# fabI, Enoyl-[acyl-carrier-protein] reductase [NADH] FabI in Bacillus subtilis

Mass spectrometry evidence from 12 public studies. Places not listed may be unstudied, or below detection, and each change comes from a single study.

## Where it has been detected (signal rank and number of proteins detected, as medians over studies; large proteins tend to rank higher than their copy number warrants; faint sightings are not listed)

pellicle biofilm | #240 of 2500 (1 study)
cultured cells | #210 of 1700 (7 studies, 97 to 580)
spores and germinating cells | #260 of 1500 (1 study)
spores | #360 of 1300 (1 study)

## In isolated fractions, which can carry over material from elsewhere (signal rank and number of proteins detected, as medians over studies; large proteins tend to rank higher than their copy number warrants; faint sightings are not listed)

cultured cells, soluble fraction | #110 of 1700 (1 study)
cultured cells, cytosol | #140 of 930 (2 studies, 110 to 180)

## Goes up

ymcA deletion vs wild type, before heat shock, in Bacillus subtilis cultures grown in LB medium at 37 °C: 3.9-fold (n=3)
ymcA deletion vs wild type, 60 min after shift to 54 °C, in Bacillus subtilis cultures grown in LB medium at 37 °C: 1.8-fold (n=3)

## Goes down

3% ethanol (60 min) vs untreated, in Bacillus subtilis PY79 wild-type cells: 2-fold (n=3)
3% ethanol (60 min) vs untreated, in stressosome deletion strain, in Bacillus subtilis PY79 cells with clean deletion of rsbRA-rsbS and all other stressosome components: 2.1-fold (n=3)
3% ethanol (60 min) vs untreated, in rsbRA/rsbS stop-codon strain, in Bacillus subtilis PY79 cells with stop codons in rsbRA and rsbS and deletion of other stressosome components: 2.4-fold (n=3)
20 h vs 8 h of biofilm growth, in pellicle biofilm of Bacillus subtilis NCIB 3610: 1.5-fold (n=3)